**Glycine max LOC100818822 – Glyco_transf_20 domain-containing protein**

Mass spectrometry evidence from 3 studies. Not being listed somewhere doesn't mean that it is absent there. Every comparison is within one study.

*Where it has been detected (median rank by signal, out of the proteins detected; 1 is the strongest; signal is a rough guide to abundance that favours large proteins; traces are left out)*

  alternative protein food; no. 1800 of 4300 (1 study)
  leaf; no. 3800 of 7200 (1 study)
  root; no. 3800 of 5500 (1 study)